# TGGT1_275860, Dense granule protein GRA12 in Toxoplasma gondii

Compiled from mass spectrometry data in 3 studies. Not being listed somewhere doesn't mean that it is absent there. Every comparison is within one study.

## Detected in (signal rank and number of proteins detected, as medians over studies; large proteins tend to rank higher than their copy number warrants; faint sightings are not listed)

  tachyzoites  rank 990 of 4800 (2 studies, 750 to 1200)
  cultured cells  rank 860 of 2600 (1 study)

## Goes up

  Toxoplasma gondii GT1 tachyzoites purified from infected human foreskin fibroblast cultures; iron depletion (deferoxamine) vs control: 1.7× (n=3)